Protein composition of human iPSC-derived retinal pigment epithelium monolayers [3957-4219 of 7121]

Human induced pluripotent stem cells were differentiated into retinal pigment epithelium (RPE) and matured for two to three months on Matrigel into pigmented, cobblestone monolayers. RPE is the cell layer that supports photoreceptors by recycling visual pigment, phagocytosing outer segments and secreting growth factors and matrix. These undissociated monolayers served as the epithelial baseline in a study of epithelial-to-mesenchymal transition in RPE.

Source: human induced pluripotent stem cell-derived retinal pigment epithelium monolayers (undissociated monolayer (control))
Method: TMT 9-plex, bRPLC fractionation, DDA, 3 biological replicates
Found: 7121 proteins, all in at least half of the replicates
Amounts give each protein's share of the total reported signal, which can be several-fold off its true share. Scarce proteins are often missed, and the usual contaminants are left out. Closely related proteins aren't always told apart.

| rank | gene | accession | abundance (ppm) |
| --- | --- | --- | --- |
| 3957 | NUP35 | Q8NFH5 | 38 |
| 3958 | WDR74 | Q6RFH5 | 38 |
| 3959 | ZNF330 | Q9Y3S2 | 38 |
| 3960 | MRPL24 | Q96A35 | 38 |
| 3961 | ABHD11 | Q8NFV4 | 38 |
| 3962 | SPEN | Q96T58 | 38 |
| 3963 | SLC9A1 | P19634 | 37 |
| 3964 | CCDC12 | Q8WUD4 | 37 |
| 3965 | PPP2CB | P62714 | 37 |
| 3966 | CKM | P06732 | 37 |
| 3967 | OSGEPL1 | Q9H4B0 | 37 |
| 3968 | MYL11 | Q96A32 | 37 |
| 3969 | DPAGT1 | Q9H3H5 | 37 |
| 3970 | DDX51 | Q8N8A6 | 37 |
| 3971 | DSC2 | Q02487 | 37 |
| 3972 | SLFN5 | Q08AF3 | 37 |
| 3973 | CHCHD6 | Q9BRQ6 | 37 |
| 3974 | NUDT16L1 | Q9BRJ7 | 37 |
| 3975 | RAB2B | Q8WUD1 | 37 |
| 3976 | TTC9C | Q8N5M4 | 37 |
| 3977 | GNAO1 | P09471 | 37 |
| 3978 | SNF8 | Q96H20 | 37 |
| 3979 | RNPS1 | Q15287 | 37 |
| 3980 | EMC4 | Q5J8M3 | 37 |
| 3981 | SGK3 | Q96BR1 | 37 |
| 3982 | GPRC5A | Q8NFJ5 | 37 |
| 3983 | HEATR5B | Q9P2D3 | 37 |
| 3984 | GFM2 | Q969S9 | 37 |
| 3985 | NOL9 | Q5SY16 | 37 |
| 3986 | SPATS2 | Q86XZ4 | 37 |
| 3987 | TCAF1 | Q9Y4C2 | 37 |
| 3988 | LAMTOR3 | Q9UHA4 | 37 |
| 3989 | NKRF | O15226 | 37 |
| 3990 | MYL1 | P05976 | 37 |
| 3991 | RNF113A | O15541 | 37 |
| 3992 | RPL38 | P63173 | 37 |
| 3993 | BRCC3 | P46736 | 37 |
| 3994 | LRSAM1 | Q6UWE0 | 37 |
| 3995 | PTBP3 | O95758 | 36 |
| 3996 | PPCS | Q9HAB8 | 36 |
| 3997 | TPRG1L | Q5T0D9 | 36 |
| 3998 | MAGED1 | Q9Y5V3 | 36 |
| 3999 | NEFM | P07197 | 36 |
| 4000 | MRPL28 | Q13084 | 36 |
| 4001 | ALG6 | Q9Y672 | 36 |
| 4002 | NLE1 | Q9NVX2 | 36 |
| 4003 | UTP18 | Q9Y5J1 | 36 |
| 4004 | FBXW8 | Q8N3Y1 | 36 |
| 4005 | GK/GK3 | P32189 | 36 |
| 4006 | SEC11A | P67812 | 36 |
| 4007 | HHATL | Q9HCP6 | 36 |
| 4008 | CTNNA2 | P26232 | 36 |
| 4009 | STON2 | Q8WXE9 | 36 |
| 4010 | IRAK4 | Q9NWZ3 | 36 |
| 4011 | PUM3 | Q15397 | 36 |
| 4012 | PLEKHG3 | A1L390 | 36 |
| 4013 | PTMS | P20962 | 36 |
| 4014 | DCBLD2 | Q96PD2 | 36 |
| 4015 | GATAD2A | Q86YP4 | 36 |
| 4016 | CTSF | Q9UBX1 | 36 |
| 4017 | COMMD7 | Q86VX2 | 36 |
| 4018 | SARDH | Q9UL12 | 36 |
| 4019 | TBRG4 | Q969Z0 | 36 |
| 4020 | FAM50A | Q14320 | 36 |
| 4021 | DNAJB4 | Q9UDY4 | 36 |
| 4022 | CLEC16A | Q2KHT3 | 36 |
| 4023 | IRF9 | Q00978 | 36 |
| 4024 | LXN | Q9BS40 | 36 |
| 4025 | IGSF8 | Q969P0 | 36 |
| 4026 | CARHSP1 | Q9Y2V2 | 36 |
| 4027 | AXL | P30530 | 36 |
| 4028 | SERPINE2 | P07093 | 36 |
| 4029 | CMC4 | P56277 | 36 |
| 4030 | TBP/TBPL2 | P20226 | 36 |
| 4031 | VAMP7 | P51809 | 36 |
| 4032 | FOXK1 | P85037 | 36 |
| 4033 | MON1B | Q7L1V2 | 36 |
| 4034 | WDR36 | Q8NI36 | 36 |
| 4035 | PGK2 | P07205 | 36 |
| 4036 | UBR3 | Q6ZT12 | 36 |
| 4037 | SRPK1 | Q96SB4 | 36 |
| 4038 | IRF3 | Q14653 | 36 |
| 4039 | CCND1 | P24385 | 36 |
| 4040 | ISCA1 | Q9BUE6 | 36 |
| 4041 | NAV1 | Q8NEY1 | 36 |
| 4042 | NMRAL1 | Q9HBL8 | 35 |
| 4043 | MOCS1 | Q9NZB8 | 35 |
| 4044 | RABEPK | Q7Z6M1 | 35 |
| 4045 | TRAPPC6B | Q86SZ2 | 35 |
| 4046 | UTP15 | Q8TED0 | 35 |
| 4047 | ATF7IP | Q6VMQ6 | 35 |
| 4048 | POLR2G | P62487 | 35 |
| 4049 | PPHLN1 | Q8NEY8 | 35 |
| 4050 | GMPR | P36959 | 35 |
| 4051 | RAPGEF6 | Q8TEU7 | 35 |
| 4052 | TFCP2 | Q12800 | 35 |
| 4053 | UQCRH | P07919 | 35 |
| 4054 | TRAPPC4 | Q9Y296 | 35 |
| 4055 | PLPP3 | O14495 | 35 |
| 4056 | UTP6 | Q9NYH9 | 35 |
| 4057 | UBE2G1 | P62253 | 35 |
| 4058 | BACC1 | Q8IXM2 | 35 |
| 4059 | TDRKH | Q9Y2W6 | 35 |
| 4060 | AMACR | Q9UHK6 | 35 |
| 4061 | COPZ2 | Q9P299 | 35 |
| 4062 | TNIK | Q9UKE5 | 35 |
| 4063 | NRBP1 | Q9UHY1 | 35 |
| 4064 | RELCH | Q9P260 | 35 |
| 4065 | UNC13B | O14795 | 35 |
| 4066 | DHRS11 | Q6UWP2 | 35 |
| 4067 | PYCR2 | Q96C36 | 35 |
| 4068 | RAB29 | O14966 | 35 |
| 4069 | PTGR3 | Q8N4Q0 | 35 |
| 4070 | MCMBP | Q9BTE3 | 35 |
| 4071 | XRN1 | Q8IZH2 | 35 |
| 4072 | INPP1 | P49441 | 35 |
| 4073 | EVL | Q9UI08 | 35 |
| 4074 | IFT88 | Q13099 | 35 |
| 4075 | TMEM132A | Q24JP5 | 35 |
| 4076 | PTPN14 | Q15678 | 35 |
| 4077 | EXOG | Q9Y2C4 | 35 |
| 4078 | IPO13 | O94829 | 35 |
| 4079 | ITPKB | P27987 | 35 |
| 4080 | CALCOCO1 | Q9P1Z2 | 35 |
| 4081 | TBK1 | Q9UHD2 | 35 |
| 4082 | CRBN | Q96SW2 | 35 |
| 4083 | SFRP1 | Q8N474 | 35 |
| 4084 | METTL16 | Q86W50 | 35 |
| 4085 | S100A6 | P06703 | 35 |
| 4086 | DLG3 | Q92796 | 35 |
| 4087 | CPA4 | Q9UI42 | 35 |
| 4088 | GDAP2 | Q9NXN4 | 35 |
| 4089 | TGFBI | Q15582 | 35 |
| 4090 | UBL7 | Q96S82 | 35 |
| 4091 | HSPB8 | Q9UJY1 | 35 |
| 4092 | WASF3 | Q9UPY6 | 35 |
| 4093 | PPAN | Q9NQ55 | 35 |
| 4094 | CREBBP | Q92793 | 35 |
| 4095 | MIF4GD | A9UHW6 | 35 |
| 4096 | NOP16 | Q9Y3C1 | 35 |
| 4097 | MTX3 | Q5HYI7 | 35 |
| 4098 | KIAA2013 | Q8IYS2 | 35 |
| 4099 | FAS | P25445 | 35 |
| 4100 | ABRAXAS2 | Q15018 | 35 |
| 4101 | MTPAP | Q9NVV4 | 35 |
| 4102 | FRG1 | Q14331 | 35 |
| 4103 | MRPL13 | Q9BYD1 | 34 |
| 4104 | USP46 | P62068 | 34 |
| 4105 | RNF123 | Q5XPI4 | 34 |
| 4106 | AKAP10 | O43572 | 34 |
| 4107 | SLC5A6 | Q9Y289 | 34 |
| 4108 | CD151 | P48509 | 34 |
| 4109 | NCBP2 | P52298 | 34 |
| 4110 | FIG4 | Q92562 | 34 |
| 4111 | STAMBP | O95630 | 34 |
| 4112 | PDCD6 | O75340 | 34 |
| 4113 | PIP4K2B | P78356 | 34 |
| 4114 | ARIH2 | O95376 | 34 |
| 4115 | PHACTR2 | O75167 | 34 |
| 4116 | NIT1 | Q86X76 | 34 |
| 4117 | CCDC51 | Q96ER9 | 34 |
| 4118 | TIMM17B | O60830 | 34 |
| 4119 | ZNF512B | Q96KM6 | 34 |
| 4120 | STK4 | Q13043 | 34 |
| 4121 | NUMB | P49757 | 34 |
| 4122 | COQ8B | Q96D53 | 34 |
| 4123 | MBOAT2 | Q6ZWT7 | 34 |
| 4124 | FYTTD1 | Q96QD9 | 34 |
| 4125 | CPNE5/CPNE9 | Q9HCH3 | 34 |
| 4126 | PFDN1 | O60925 | 34 |
| 4127 | YTHDC2 | Q9H6S0 | 34 |
| 4128 | WDR12 | Q9GZL7 | 34 |
| 4129 | TAP2 | Q03519 | 34 |
| 4130 | ANXA8L1/ANXA8 | Q5VT79 | 34 |
| 4131 | RABL2A/RABL2B | Q9UBK7 | 34 |
| 4132 | AIFM2 | Q9BRQ8 | 34 |
| 4133 | CAV1 | Q03135 | 34 |
| 4134 | CPOX | P36551 | 34 |
| 4135 | STEEP1 | Q9H5V9 | 34 |
| 4136 | STX5 | Q13190 | 34 |
| 4137 | COG6 | Q9Y2V7 | 34 |
| 4138 | TTC9 | Q92623 | 34 |
| 4139 | SLC6A8 | P48029 | 34 |
| 4140 | DNTTIP2 | Q5QJE6 | 34 |
| 4141 | MSRB2 | Q9Y3D2 | 34 |
| 4142 | STX17 | P56962 | 34 |
| 4143 | CORO2A | Q92828 | 34 |
| 4144 | PPP1R37 | O75864 | 34 |
| 4145 | CDC37L1 | Q7L3B6 | 34 |
| 4146 | CFI | P05156 | 34 |
| 4147 | RALB | P11234 | 34 |
| 4148 | BTN2A1 | Q7KYR7 | 34 |
| 4149 | RBX1 | P62877 | 33 |
| 4150 | CEP131 | Q9UPN4 | 33 |
| 4151 | BRD2 | P25440 | 33 |
| 4152 | PFKFB4 | Q16877 | 33 |
| 4153 | ANKLE2 | Q86XL3 | 33 |
| 4154 | TGS1 | Q96RS0 | 33 |
| 4155 | NDRG3 | Q9UGV2 | 33 |
| 4156 | UPF3B | Q9BZI7 | 33 |
| 4157 | EHMT2 | Q96KQ7 | 33 |
| 4158 | PSME4 | Q14997 | 33 |
| 4159 | SLC25A46 | Q96AG3 | 33 |
| 4160 | CAMSAP1 | Q5T5Y3 | 33 |
| 4161 | GOLPH3L | Q9H4A5 | 33 |
| 4162 | ARHGEF6 | Q15052 | 33 |
| 4163 | PPP3CC | P48454 | 33 |
| 4164 | TMED8 | Q6PL24 | 33 |
| 4165 | NDUFB1 | O75438 | 33 |
| 4166 | CNOT7 | Q9UIV1 | 33 |
| 4167 | BCKDK | O14874 | 33 |
| 4168 | HMGCR | P04035 | 33 |
| 4169 | PREB | Q9HCU5 | 33 |
| 4170 | UXS1 | Q8NBZ7 | 33 |
| 4171 | GATAD2B | Q8WXI9 | 33 |
| 4172 | LYRM1 | O43325 | 33 |
| 4173 | RPL37 | P61927 | 33 |
| 4174 | ANKRD13A | Q8IZ07 | 33 |
| 4175 | KLHL3 | Q9UH77 | 33 |
| 4176 | HACE1 | Q8IYU2 | 33 |
| 4177 | TJAP1 | Q5JTD0 | 33 |
| 4178 | EPHB4 | P54760 | 33 |
| 4179 | NUDT14 | O95848 | 33 |
| 4180 | UBAP1 | Q9NZ09 | 33 |
| 4181 | CDK7 | P50613 | 33 |
| 4182 | PHYH | O14832 | 33 |
| 4183 | PUS1 | Q9Y606 | 33 |
| 4184 | ANAPC1 | Q9H1A4 | 33 |
| 4185 | GLE1 | Q53GS7 | 33 |
| 4186 | KBTBD11 | O94819 | 33 |
| 4187 | TRIM47 | Q96LD4 | 33 |
| 4188 | BEST1 | O76090 | 33 |
| 4189 | MT-ND2/TXK | P03891 | 33 |
| 4190 | FBXO44 | Q9H4M3 | 33 |
| 4191 | GTF3C5 | Q9Y5Q8 | 33 |
| 4192 | PYCR3 | Q53H96 | 33 |
| 4193 | FGGY | Q96C11 | 33 |
| 4194 | SMAD3 | P84022 | 32 |
| 4195 | RBM15B | Q8NDT2 | 32 |
| 4196 | COQ8A | Q8NI60 | 32 |
| 4197 | CCDC9B | Q6ZUT6 | 32 |
| 4198 | SLC17A5 | Q9NRA2 | 32 |
| 4199 | RBM42 | Q9BTD8 | 32 |
| 4200 | DLG5 | Q8TDM6 | 32 |
| 4201 | MPV17 | P39210 | 32 |
| 4202 | DCAF1 | Q9Y4B6 | 32 |
| 4203 | RBM3 | P98179 | 32 |
| 4204 | PPP1R18 | Q6NYC8 | 32 |
| 4205 | WDR26 | Q9H7D7 | 32 |
| 4206 | TOP2A | P11388 | 32 |
| 4207 | UBE2R2 | Q712K3 | 32 |
| 4208 | STARD7 | Q9NQZ5 | 32 |
| 4209 | GALT | P07902 | 32 |
| 4210 | CWC22 | Q9HCG8 | 32 |
| 4211 | HABP4 | Q5JVS0 | 32 |
| 4212 | SH2B1 | Q9NRF2 | 32 |
| 4213 | RCL1 | Q9Y2P8 | 32 |
| 4214 | SLC12A2 | P55011 | 32 |
| 4215 | ODR4 | Q5SWX8 | 32 |
| 4216 | RAB9A | P51151 | 32 |
| 4217 | IFIT3 | O14879 | 32 |
| 4218 | DPP9 | Q86TI2 | 32 |
| 4219 | TGFB2 | P61812 | 32 |